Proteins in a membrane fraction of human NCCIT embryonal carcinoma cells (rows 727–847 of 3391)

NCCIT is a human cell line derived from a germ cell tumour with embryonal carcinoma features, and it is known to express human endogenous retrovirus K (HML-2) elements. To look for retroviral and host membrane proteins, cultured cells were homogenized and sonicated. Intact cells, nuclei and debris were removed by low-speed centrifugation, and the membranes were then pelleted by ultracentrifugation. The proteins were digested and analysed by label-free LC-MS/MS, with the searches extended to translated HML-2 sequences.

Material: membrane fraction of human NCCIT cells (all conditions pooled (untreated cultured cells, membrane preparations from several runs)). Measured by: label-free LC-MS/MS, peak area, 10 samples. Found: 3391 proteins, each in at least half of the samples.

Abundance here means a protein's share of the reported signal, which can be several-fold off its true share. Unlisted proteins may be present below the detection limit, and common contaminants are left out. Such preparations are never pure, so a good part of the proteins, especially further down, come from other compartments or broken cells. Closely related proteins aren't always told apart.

{"Gene": "DHX15", "Accession": "O43143", "Description": "ATP-dependent RNA helicase DHX15", "Share (%)": 0.02, "Detected in": "10/10", "Usual location": "nucleus and nucleolus"}
{"Gene": "ACACA", "Accession": "Q13085", "Description": "Acetyl-CoA carboxylase 1", "Share (%)": 0.02, "Detected in": "10/10", "Usual location": "cytoplasm and cytosol"}
{"Gene": "DBN1", "Accession": "Q16643", "Description": "Drebrin", "Share (%)": 0.02, "Detected in": "10/10", "Usual location": "cytoplasm and cell projection"}
{"Gene": "P3H1", "Accession": "Q32P28", "Description": "Prolyl 3-hydroxylase 1", "Share (%)": 0.02, "Detected in": "10/10", "Usual location": "endoplasmic reticulum and secreted"}
{"Gene": "EIF2S1", "Accession": "P05198", "Description": "Eukaryotic translation initiation factor 2 subunit 1", "Share (%)": 0.02, "Detected in": "10/10", "Usual location": "cytoplasm and stress granule"}
{"Gene": "MRPL12", "Accession": "P52815", "Description": "Large ribosomal subunit protein bL12m", "Share (%)": 0.02, "Detected in": "10/10", "Usual location": "mitochondrion"}
{"Gene": "SFXN3", "Accession": "Q9BWM7", "Description": "Sideroflexin-3", "Share (%)": 0.02, "Detected in": "10/10", "Usual location": "mitochondrion"}
{"Gene": "PLOD1", "Accession": "Q02809", "Description": "Procollagen-lysine,2-oxoglutarate 5-dioxygenase 1", "Share (%)": 0.02, "Detected in": "10/10", "Usual location": "rough endoplasmic reticulum membrane"}
{"Gene": "ACAA2", "Accession": "P42765", "Description": "3-ketoacyl-CoA thiolase, mitochondrial", "Share (%)": 0.02, "Detected in": "9/10", "Usual location": "mitochondrion"}
{"Gene": "PAICS", "Accession": "P22234", "Description": "Bifunctional phosphoribosylaminoimidazole carboxylase/phosphoribosylaminoimidazole succinocarboxamide synthetase", "Share (%)": 0.02, "Detected in": "10/10", "Usual location": ""}
{"Gene": "FLOT1", "Accession": "O75955", "Description": "Flotillin-1", "Share (%)": 0.02, "Detected in": "10/10", "Usual location": "cell membrane and endosome"}
{"Gene": "SCAMP2", "Accession": "O15127", "Description": "Secretory carrier-associated membrane protein 2", "Share (%)": 0.02, "Detected in": "10/10", "Usual location": "Golgi and recycling endosome membrane"}
{"Gene": "RHOJ", "Accession": "Q9H4E5", "Description": "Rho-related GTP-binding protein RhoJ", "Share (%)": 0.02, "Detected in": "8/10", "Usual location": "cell membrane"}
{"Gene": "ARF3", "Accession": "P61204", "Description": "ADP-ribosylation factor 3", "Share (%)": 0.02, "Detected in": "10/10", "Usual location": "Golgi and cytoplasm"}
{"Gene": "SSRP1", "Accession": "Q08945", "Description": "FACT complex subunit SSRP1", "Share (%)": 0.02, "Detected in": "8/10", "Usual location": "nucleus and nucleolus"}
{"Gene": "DPM1", "Accession": "O60762", "Description": "Dolichol-phosphate mannosyltransferase subunit 1", "Share (%)": 0.02, "Detected in": "10/10", "Usual location": "endoplasmic reticulum"}
{"Gene": "TMEM109", "Accession": "Q9BVC6", "Description": "Voltage-gated monoatomic cation channel TMEM109", "Share (%)": 0.02, "Detected in": "10/10", "Usual location": "nucleus and endoplasmic reticulum"}
{"Gene": "ACTR2", "Accession": "P61160", "Description": "Actin-related protein 2", "Share (%)": 0.02, "Detected in": "10/10", "Usual location": "cytoplasm and cytoskeleton"}
{"Gene": "MMGT1", "Accession": "Q8N4V1", "Description": "ER membrane protein complex subunit 5", "Share (%)": 0.019, "Detected in": "10/10", "Usual location": "endoplasmic reticulum and Golgi"}
{"Gene": "DAP3", "Accession": "P51398", "Description": "Small ribosomal subunit protein mS29", "Share (%)": 0.019, "Detected in": "10/10", "Usual location": "mitochondrion"}
{"Gene": "IMPDH2", "Accession": "P12268", "Description": "Inosine-5'-monophosphate dehydrogenase 2", "Share (%)": 0.019, "Detected in": "10/10", "Usual location": "cytoplasm and nucleus"}
{"Gene": "STX12", "Accession": "Q86Y82", "Description": "Syntaxin-12", "Share (%)": 0.019, "Detected in": "10/10", "Usual location": "endosome membrane and Golgi"}
{"Gene": "MSH6", "Accession": "P52701", "Description": "DNA mismatch repair protein Msh6", "Share (%)": 0.019, "Detected in": "10/10", "Usual location": "nucleus and chromosome"}
{"Gene": "STIP1", "Accession": "P31948", "Description": "Stress-induced-phosphoprotein 1", "Share (%)": 0.019, "Detected in": "10/10", "Usual location": "cytoplasm and nucleus"}
{"Gene": "NLRP2", "Accession": "Q9NX02", "Description": "NACHT, LRR and PYD domains-containing protein 2", "Share (%)": 0.019, "Detected in": "8/10", "Usual location": "cytoplasm"}
{"Gene": "RAB5A", "Accession": "P20339", "Description": "Ras-related protein Rab-5A", "Share (%)": 0.019, "Detected in": "10/10", "Usual location": "cell membrane and early endosome membrane"}
{"Gene": "PRODH", "Accession": "O43272", "Description": "Proline dehydrogenase 1, mitochondrial", "Share (%)": 0.019, "Detected in": "8/10", "Usual location": "mitochondrion"}
{"Gene": "HUWE1", "Accession": "Q7Z6Z7", "Description": "E3 ubiquitin-protein ligase HUWE1", "Share (%)": 0.019, "Detected in": "8/10", "Usual location": "cytoplasm and nucleus"}
{"Gene": "RBBP4", "Accession": "Q09028", "Description": "Histone-binding protein RBBP4", "Share (%)": 0.019, "Detected in": "8/10", "Usual location": "nucleus and chromosome"}
{"Gene": "TMED7", "Accession": "Q9Y3B3", "Description": "Transmembrane emp24 domain-containing protein 7", "Share (%)": 0.019, "Detected in": "10/10", "Usual location": "endoplasmic reticulum and Golgi"}
{"Gene": "OLA1", "Accession": "Q9NTK5", "Description": "Obg-like ATPase 1", "Share (%)": 0.019, "Detected in": "9/10", "Usual location": "cytoplasm and nucleus"}
{"Gene": "ALDH2", "Accession": "P05091", "Description": "Aldehyde dehydrogenase, mitochondrial", "Share (%)": 0.019, "Detected in": "9/10", "Usual location": "mitochondrion"}
{"Gene": "PEX14", "Accession": "O75381", "Description": "Peroxisomal membrane protein PEX14", "Share (%)": 0.019, "Detected in": "10/10", "Usual location": "peroxisome"}
{"Gene": "NDUFA13", "Accession": "Q9P0J0", "Description": "NADH dehydrogenase [ubiquinone] 1 alpha subcomplex subunit 13", "Share (%)": 0.019, "Detected in": "10/10", "Usual location": "mitochondrion and nucleus"}
{"Gene": "TMEM214", "Accession": "Q6NUQ4", "Description": "Transmembrane protein 214", "Share (%)": 0.019, "Detected in": "10/10", "Usual location": "endoplasmic reticulum"}
{"Gene": "TMCO1", "Accession": "Q9UM00", "Description": "Calcium load-activated calcium channel", "Share (%)": 0.019, "Detected in": "10/10", "Usual location": "endoplasmic reticulum and Golgi"}
{"Gene": "RTCB", "Accession": "Q9Y3I0", "Description": "RNA-splicing ligase RtcB homolog", "Share (%)": 0.019, "Detected in": "10/10", "Usual location": "nucleus and cytoplasm"}
{"Gene": "RHOG", "Accession": "P84095", "Description": "Rho-related GTP-binding protein RhoG", "Share (%)": 0.019, "Detected in": "8/10", "Usual location": "cell membrane"}
{"Gene": "CISD2", "Accession": "Q8N5K1", "Description": "CDGSH iron-sulfur domain-containing protein 2", "Share (%)": 0.019, "Detected in": "10/10", "Usual location": "endoplasmic reticulum and mitochondrion"}
{"Gene": "TMED4", "Accession": "Q7Z7H5", "Description": "Transmembrane emp24 domain-containing protein 4", "Share (%)": 0.019, "Detected in": "10/10", "Usual location": "endoplasmic reticulum"}
{"Gene": "LBR", "Accession": "Q14739", "Description": "Delta(14)-sterol reductase LBR", "Share (%)": 0.019, "Detected in": "8/10", "Usual location": "nucleus and endoplasmic reticulum"}
{"Gene": "DNAJC11", "Accession": "Q9NVH1", "Description": "DnaJ homolog subfamily C member 11", "Share (%)": 0.019, "Detected in": "10/10", "Usual location": "mitochondrion"}
{"Gene": "TNPO1", "Accession": "Q92973", "Description": "Transportin-1", "Share (%)": 0.019, "Detected in": "10/10", "Usual location": "cytoplasm and nucleus"}
{"Gene": "SPCS2", "Accession": "Q15005", "Description": "Signal peptidase complex subunit 2", "Share (%)": 0.018, "Detected in": "10/10", "Usual location": "endoplasmic reticulum"}
{"Gene": "LIN7C", "Accession": "Q9NUP9", "Description": "Protein lin-7 homolog C", "Share (%)": 0.018, "Detected in": "10/10", "Usual location": "cell membrane and basolateral cell membrane"}
{"Gene": "TLN1", "Accession": "Q9Y490", "Description": "Talin-1", "Share (%)": 0.018, "Detected in": "10/10", "Usual location": "cell projection and ruffle membrane"}
{"Gene": "HMOX2", "Accession": "P30519", "Description": "Heme oxygenase 2", "Share (%)": 0.018, "Detected in": "10/10", "Usual location": "microsome membrane and endoplasmic reticulum"}
{"Gene": "RPA1", "Accession": "P27694", "Description": "Replication protein A 70 kDa DNA-binding subunit", "Share (%)": 0.018, "Detected in": "8/10", "Usual location": "nucleus and pml body"}
{"Gene": "DDX18", "Accession": "Q9NVP1", "Description": "ATP-dependent RNA helicase DDX18", "Share (%)": 0.018, "Detected in": "10/10", "Usual location": "nucleus and nucleolus"}
{"Gene": "STT3B", "Accession": "Q8TCJ2", "Description": "Dolichyl-diphosphooligosaccharide--protein glycosyltransferase subunit STT3B", "Share (%)": 0.018, "Detected in": "10/10", "Usual location": "endoplasmic reticulum"}
{"Gene": "POR", "Accession": "P16435", "Description": "NADPH--cytochrome P450 reductase", "Share (%)": 0.018, "Detected in": "10/10", "Usual location": "endoplasmic reticulum"}
{"Gene": "COX7C", "Accession": "P15954", "Description": "Cytochrome c oxidase subunit 7C, mitochondrial", "Share (%)": 0.018, "Detected in": "10/10", "Usual location": "mitochondrion"}
{"Gene": "GPI", "Accession": "P06744", "Description": "Glucose-6-phosphate isomerase", "Share (%)": 0.018, "Detected in": "10/10", "Usual location": "cytoplasm and secreted"}
{"Gene": "CAPZB", "Accession": "P47756", "Description": "F-actin-capping protein subunit beta", "Share (%)": 0.018, "Detected in": "10/10", "Usual location": "cytoplasm and cytoskeleton"}
{"Gene": "SPCS3", "Accession": "P61009", "Description": "Signal peptidase complex subunit 3", "Share (%)": 0.018, "Detected in": "10/10", "Usual location": "endoplasmic reticulum"}
{"Gene": "AP2A2", "Accession": "O94973", "Description": "AP-2 complex subunit alpha-2", "Share (%)": 0.018, "Detected in": "10/10", "Usual location": "cell membrane and membrane"}
{"Gene": "YARS2", "Accession": "Q9Y2Z4", "Description": "Tyrosine--tRNA ligase, mitochondrial", "Share (%)": 0.018, "Detected in": "10/10", "Usual location": "mitochondrion"}
{"Gene": "PGD", "Accession": "P52209", "Description": "6-phosphogluconate dehydrogenase, decarboxylating", "Share (%)": 0.018, "Detected in": "10/10", "Usual location": "cytoplasm"}
{"Gene": "EPB41L3", "Accession": "Q9Y2J2", "Description": "Band 4.1-like protein 3", "Share (%)": 0.018, "Detected in": "10/10", "Usual location": "cytoplasm and cytoskeleton"}
{"Gene": "MOGS", "Accession": "Q13724", "Description": "Mannosyl-oligosaccharide glucosidase", "Share (%)": 0.018, "Detected in": "10/10", "Usual location": "endoplasmic reticulum"}
{"Gene": "COLGALT1", "Accession": "Q8NBJ5", "Description": "Procollagen galactosyltransferase 1", "Share (%)": 0.018, "Detected in": "10/10", "Usual location": "endoplasmic reticulum"}
{"Gene": "SUB1", "Accession": "P53999", "Description": "Activated RNA polymerase II transcriptional coactivator p15", "Share (%)": 0.018, "Detected in": "10/10", "Usual location": "nucleus"}
{"Gene": "MYO1C", "Accession": "O00159", "Description": "Unconventional myosin-Ic", "Share (%)": 0.018, "Detected in": "10/10", "Usual location": "cytoplasm and nucleus"}
{"Gene": "PRPS1", "Accession": "P60891", "Description": "Ribose-phosphate pyrophosphokinase 1", "Share (%)": 0.018, "Detected in": "10/10", "Usual location": ""}
{"Gene": "CEBPZ", "Accession": "Q03701", "Description": "CCAAT/enhancer-binding protein zeta", "Share (%)": 0.018, "Detected in": "8/10", "Usual location": "nucleus"}
{"Gene": "NDUFS4", "Accession": "O43181", "Description": "NADH dehydrogenase [ubiquinone] iron-sulfur protein 4, mitochondrial", "Share (%)": 0.018, "Detected in": "8/10", "Usual location": "mitochondrion"}
{"Gene": "SEC61B", "Accession": "P60468", "Description": "Protein transport protein Sec61 subunit beta", "Share (%)": 0.018, "Detected in": "10/10", "Usual location": "endoplasmic reticulum"}
{"Gene": "GRSF1", "Accession": "Q12849", "Description": "G-rich sequence factor 1", "Share (%)": 0.018, "Detected in": "10/10", "Usual location": "mitochondrion and cytoplasm"}
{"Gene": "DNAJC8", "Accession": "O75937", "Description": "DnaJ homolog subfamily C member 8", "Share (%)": 0.018, "Detected in": "10/10", "Usual location": "nucleus"}
{"Gene": "DHRS7", "Accession": "Q9Y394", "Description": "Dehydrogenase/reductase SDR family member 7", "Share (%)": 0.018, "Detected in": "10/10", "Usual location": "endoplasmic reticulum"}
{"Gene": "PGAM5", "Accession": "Q96HS1", "Description": "Serine/threonine-protein phosphatase PGAM5, mitochondrial", "Share (%)": 0.018, "Detected in": "10/10", "Usual location": "mitochondrion"}
{"Gene": "CAD", "Accession": "P27708", "Description": "Multifunctional protein CAD", "Share (%)": 0.018, "Detected in": "10/10", "Usual location": "cytoplasm and nucleus"}
{"Gene": "BRIX1", "Accession": "Q8TDN6", "Description": "Ribosome biogenesis protein BRX1 homolog", "Share (%)": 0.018, "Detected in": "8/10", "Usual location": "nucleus and nucleolus"}
{"Gene": "RECQL", "Accession": "P46063", "Description": "ATP-dependent DNA helicase Q1", "Share (%)": 0.018, "Detected in": "10/10", "Usual location": "nucleus"}
{"Gene": "NDUFA10", "Accession": "O95299", "Description": "NADH dehydrogenase [ubiquinone] 1 alpha subcomplex subunit 10, mitochondrial", "Share (%)": 0.018, "Detected in": "10/10", "Usual location": "mitochondrion"}
{"Gene": "SNRNP40", "Accession": "Q96DI7", "Description": "U5 small nuclear ribonucleoprotein 40 kDa protein", "Share (%)": 0.018, "Detected in": "8/10", "Usual location": "nucleus"}
{"Gene": "RDH11", "Accession": "Q8TC12", "Description": "Retinol dehydrogenase 11", "Share (%)": 0.018, "Detected in": "10/10", "Usual location": "endoplasmic reticulum"}
{"Gene": "PSMD2", "Accession": "Q13200", "Description": "26S proteasome non-ATPase regulatory subunit 2", "Share (%)": 0.018, "Detected in": "10/10", "Usual location": ""}
{"Gene": "PGAM1", "Accession": "P18669", "Description": "Phosphoglycerate mutase 1", "Share (%)": 0.018, "Detected in": "10/10", "Usual location": ""}
{"Gene": "ATP6V1B2", "Accession": "P21281", "Description": "V-type proton ATPase subunit B, brain isoform", "Share (%)": 0.018, "Detected in": "10/10", "Usual location": "apical cell membrane and melanosome"}
{"Gene": "RBM14", "Accession": "Q96PK6", "Description": "RNA-binding protein 14", "Share (%)": 0.018, "Detected in": "7/10", "Usual location": "nucleus and nucleolus"}
{"Gene": "ABCE1", "Accession": "P61221", "Description": "ATP-binding cassette sub-family E member 1", "Share (%)": 0.017, "Detected in": "10/10", "Usual location": "cytoplasm and mitochondrion"}
{"Gene": "RUVBL1", "Accession": "Q9Y265", "Description": "RuvB-like 1", "Share (%)": 0.017, "Detected in": "10/10", "Usual location": "nucleus and nucleoplasm"}
{"Gene": "DEK", "Accession": "P35659", "Description": "Protein DEK", "Share (%)": 0.017, "Detected in": "10/10", "Usual location": "nucleus"}
{"Gene": "PRKRA", "Accession": "O75569", "Description": "Interferon-inducible double-stranded RNA-dependent protein kinase activator A", "Share (%)": 0.017, "Detected in": "10/10", "Usual location": "cytoplasm and perinuclear region"}
{"Gene": "CRTAP", "Accession": "O75718", "Description": "Cartilage-associated protein", "Share (%)": 0.017, "Detected in": "10/10", "Usual location": "secreted and extracellular space"}
{"Gene": "RHOQ", "Accession": "P17081", "Description": "Rho-related GTP-binding protein RhoQ", "Share (%)": 0.017, "Detected in": "8/10", "Usual location": "cytoplasm and cell membrane"}
{"Gene": "SNX5", "Accession": "Q9Y5X3", "Description": "Sorting nexin-5", "Share (%)": 0.017, "Detected in": "9/10", "Usual location": "endosome and early endosome"}
{"Gene": "NUP155", "Accession": "O75694", "Description": "Nuclear pore complex protein Nup155", "Share (%)": 0.017, "Detected in": "10/10", "Usual location": "nucleus and nuclear pore complex"}
{"Gene": "LARS1", "Accession": "Q9P2J5", "Description": "Leucine--tRNA ligase, cytoplasmic", "Share (%)": 0.017, "Detected in": "10/10", "Usual location": "cytoplasm"}
{"Gene": "ILVBL", "Accession": "A1L0T0", "Description": "2-hydroxyacyl-CoA lyase 2", "Share (%)": 0.017, "Detected in": "10/10", "Usual location": "endoplasmic reticulum"}
{"Gene": "LASP1", "Accession": "Q14847", "Description": "LIM and SH3 domain protein 1", "Share (%)": 0.017, "Detected in": "10/10", "Usual location": "cytoplasm and cell cortex"}
{"Gene": "HEATR1", "Accession": "Q9H583", "Description": "HEAT repeat-containing protein 1", "Share (%)": 0.017, "Detected in": "8/10", "Usual location": "nucleus and nucleolus"}
{"Gene": "NAP1L4", "Accession": "Q99733", "Description": "Nucleosome assembly protein 1-like 4", "Share (%)": 0.017, "Detected in": "9/10", "Usual location": "nucleus and cytoplasm"}
{"Gene": "LETM1", "Accession": "O95202", "Description": "Mitochondrial proton/calcium exchanger protein", "Share (%)": 0.017, "Detected in": "10/10", "Usual location": "mitochondrion"}
{"Gene": "FGFR4", "Accession": "P22455", "Description": "Fibroblast growth factor receptor 4", "Share (%)": 0.017, "Detected in": "8/10", "Usual location": "cell membrane and endosome"}
{"Gene": "PLOD3", "Accession": "O60568", "Description": "Multifunctional procollagen lysine hydroxylase and glycosyltransferase LH3", "Share (%)": 0.017, "Detected in": "8/10", "Usual location": "rough endoplasmic reticulum and endoplasmic reticulum"}
{"Gene": "SERPINB9", "Accession": "P50453", "Description": "Serpin B9", "Share (%)": 0.017, "Detected in": "8/10", "Usual location": "cytoplasm"}
{"Gene": "NHERF1", "Accession": "O14745", "Description": "Na(+)/H(+) exchange regulatory cofactor NHE-RF1", "Share (%)": 0.017, "Detected in": "9/10", "Usual location": "cytoplasm and apical cell membrane"}
{"Gene": "MAP4", "Accession": "P27816", "Description": "Microtubule-associated protein 4", "Share (%)": 0.017, "Detected in": "10/10", "Usual location": "cytoplasm and cytoskeleton"}
{"Gene": "CDK13", "Accession": "Q14004", "Description": "Cyclin-dependent kinase 13", "Share (%)": 0.017, "Detected in": "9/10", "Usual location": "nucleus"}
{"Gene": "GART", "Accession": "P22102", "Description": "Trifunctional purine biosynthetic protein adenosine-3", "Share (%)": 0.017, "Detected in": "9/10", "Usual location": ""}
{"Gene": "ATP2B1", "Accession": "P20020", "Description": "Plasma membrane calcium-transporting ATPase 1", "Share (%)": 0.017, "Detected in": "10/10", "Usual location": "cell membrane and basolateral cell membrane"}
{"Gene": "CISD1", "Accession": "Q9NZ45", "Description": "CDGSH iron-sulfur domain-containing protein 1", "Share (%)": 0.017, "Detected in": "10/10", "Usual location": "mitochondrion"}
{"Gene": "KHSRP", "Accession": "Q92945", "Description": "Far upstream element-binding protein 2", "Share (%)": 0.017, "Detected in": "7/10", "Usual location": "nucleus and cytoplasm"}
{"Gene": "PNPLA8", "Accession": "Q9NP80", "Description": "Calcium-independent phospholipase A2-gamma", "Share (%)": 0.017, "Detected in": "8/10", "Usual location": "endoplasmic reticulum and mitochondrion"}
{"Gene": "RANGAP1", "Accession": "P46060", "Description": "Ran GTPase-activating protein 1", "Share (%)": 0.017, "Detected in": "9/10", "Usual location": "cytoplasm and nucleus"}
{"Gene": "ALDH1B1", "Accession": "P30837", "Description": "Aldehyde dehydrogenase X, mitochondrial", "Share (%)": 0.017, "Detected in": "10/10", "Usual location": "mitochondrion"}
{"Gene": "NDUFS5", "Accession": "O43920", "Description": "NADH dehydrogenase [ubiquinone] iron-sulfur protein 5", "Share (%)": 0.017, "Detected in": "10/10", "Usual location": "mitochondrion"}
{"Gene": "NDUFB4", "Accession": "O95168", "Description": "NADH dehydrogenase [ubiquinone] 1 beta subcomplex subunit 4", "Share (%)": 0.017, "Detected in": "10/10", "Usual location": "mitochondrion"}
{"Gene": "SMARCA4", "Accession": "P51532", "Description": "SWI/SNF-related matrix-associated actin-dependent regulator of chromatin subfamily A member 4", "Share (%)": 0.016, "Detected in": "8/10", "Usual location": "nucleus"}
{"Gene": "CSDE1", "Accession": "O75534", "Description": "Cold shock domain-containing protein E1", "Share (%)": 0.016, "Detected in": "10/10", "Usual location": "cytoplasm and stress granule"}
{"Gene": "HCCS", "Accession": "P53701", "Description": "Holocytochrome c-type synthase", "Share (%)": 0.016, "Detected in": "10/10", "Usual location": "mitochondrion and membrane"}
{"Gene": "PSMD11", "Accession": "O00231", "Description": "26S proteasome non-ATPase regulatory subunit 11", "Share (%)": 0.016, "Detected in": "10/10", "Usual location": "nucleus and cytoplasm"}
{"Gene": "QARS1", "Accession": "P47897", "Description": "Glutamine--tRNA ligase", "Share (%)": 0.016, "Detected in": "9/10", "Usual location": "cytoplasm and cytosol"}
{"Gene": "PAM16", "Accession": "Q9Y3D7", "Description": "Mitochondrial import inner membrane translocase subunit TIM16", "Share (%)": 0.016, "Detected in": "10/10", "Usual location": "mitochondrion"}
{"Gene": "FARSA", "Accession": "Q9Y285", "Description": "Phenylalanine--tRNA ligase alpha subunit", "Share (%)": 0.016, "Detected in": "10/10", "Usual location": "cytoplasm"}
{"Gene": "KPNA6", "Accession": "O60684", "Description": "Importin subunit alpha-7", "Share (%)": 0.016, "Detected in": "9/10", "Usual location": ""}
{"Gene": "NDUFAF4", "Accession": "Q9P032", "Description": "NADH dehydrogenase [ubiquinone] 1 alpha subcomplex assembly factor 4", "Share (%)": 0.016, "Detected in": "10/10", "Usual location": "mitochondrion and membrane"}
{"Gene": "MDH1", "Accession": "P40925", "Description": "Malate dehydrogenase, cytoplasmic", "Share (%)": 0.016, "Detected in": "9/10", "Usual location": "cytoplasm and cytosol"}
{"Gene": "TOR1AIP1", "Accession": "Q5JTV8", "Description": "Torsin-1A-interacting protein 1", "Share (%)": 0.016, "Detected in": "10/10", "Usual location": "nucleus"}